letm-1 LETM1 (Leucine zipper, EF-hand, TransMembrane mitochondrial protein) homolog in Caenorhabditis elegans

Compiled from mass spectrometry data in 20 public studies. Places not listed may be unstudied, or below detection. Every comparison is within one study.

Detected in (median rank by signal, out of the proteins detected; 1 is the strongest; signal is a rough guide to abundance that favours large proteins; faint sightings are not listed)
dauer larva; no. 1100 of 3100 (1 study)
intestine; no. 910 of 2100 (1 study)
whole animal; no. 1400 of 5000 (3 studies, 1400 to 1600)
whole organism; no. 1400 of 4500 (5 studies, 970 to 1600)
larva; no. 1200 of 3300 (1 study)
gonad; no. 1200 of 2500 (1 study)
adult worm; no. 1100 of 2100 (1 study)
young adult; no. 1900 of 5200 (2 studies, 1100 to 2800)
whole body; no. 2000 of 5100 (4 studies, 1100 to 2300)

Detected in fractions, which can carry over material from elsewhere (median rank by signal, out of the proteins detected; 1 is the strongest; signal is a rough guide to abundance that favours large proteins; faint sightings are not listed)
whole animal, polysomes; no. 440 of 2900 (1 study)

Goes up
1-day-old adult Caenorhabditis elegans wild-type worms; cisplatin (300 ug/ml, 6 h) vs untreated: 2.4-fold (n=4)

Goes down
soluble fraction of lysate from non-synchronized hsp-17 deletion Caenorhabditis elegans heated at 37 °C; added Sip1 vs no added chaperone: 1.8-fold (n=4)
whole adult C. elegans worms; daf-2(e1370) vs wild type, both at day 15 of adulthood: 1.7-fold (n=4)
1-day-old adult Caenorhabditis elegans sek-1 mutant worms; cisplatin (300 ug/ml, 6 h) vs untreated, in sek-1 mutants: 3.1-fold (n=4)

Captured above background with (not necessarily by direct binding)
streptavidin pull-downs from Caenorhabditis elegans worms; UFD-3 TurboID pull-down vs no TurboID control: 12-fold (n=3)
streptavidin pull-downs of biotinylated proteins from whole L4/young adult Caenorhabditis elegans MP3 strain; SUTU-7::TurboID pull-down vs SEC-61.B TurboID control: 2.2-fold (n=3)
streptavidin pull-downs of biotinylated proteins from whole L4/young adult Caenorhabditis elegans MP3 strain; SUTU-7::TurboID pull-down in maco-1 mutant vs SEC-61.B TurboID control: 2.2-fold (n=3)

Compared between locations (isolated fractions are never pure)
Caenorhabditis elegans; gonad vs intestine, single-worm tissue: 2-fold lower (n=6)
Caenorhabditis elegans; gonad vs intestine, tissue pooled from five worms: 2.1-fold lower (n=4)
Caenorhabditis elegans; gonad vs intestine: 2.1-fold lower (n=3)